**Caenorhabditis elegans tiar-2 TIA-1/TIAL RNA binding protein homolog**

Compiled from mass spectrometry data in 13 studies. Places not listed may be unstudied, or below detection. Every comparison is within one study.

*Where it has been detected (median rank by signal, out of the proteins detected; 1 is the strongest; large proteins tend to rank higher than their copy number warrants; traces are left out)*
* whole organism | rank 2000 of 4300 (4 studies, 1500 to 2400)
* young adult | rank 2200 of 5200 (2 studies, 1600 to 2800)
* gonad | rank 1600 of 2500 (1 study)
* whole body | rank 2900 of 5200 (2 studies, 2800 to 2900)
* whole animal | rank 3000 of 5500 (2 studies, 2300 to 3700)

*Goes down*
* added Sip1 vs no added chaperone — insoluble fraction of lysate from non-synchronized hsp-17 deletion Caenorhabditis elegans heated at 37 °C — 1.7x (n=4)
* cisplatin (300 ug/ml, 6 h) vs untreated — 1-day-old adult Caenorhabditis elegans wild-type worms — 2x (n=4)

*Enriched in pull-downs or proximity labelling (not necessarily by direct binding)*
* SUT-1::GFP pull-down vs control beads, RNase-treated extract — anti-GFP pull-downs from RNase-treated embryo extracts of C. elegans expressing SUT-1::GFP — 35x (n=3)
* UV-crosslinked vs non-crosslinked oligo(dT) capture, wild type — oligo(dT) pull-downs from young adult wild-type Caenorhabditis elegans worms — 130x (n=2)
* UV-crosslinked vs non-crosslinked oligo(dT) capture, vhl-1(ok161) mutant — oligo(dT) pull-downs from young adult vhl-1(ok161) mutant Caenorhabditis elegans worms — 8.9x (n=2)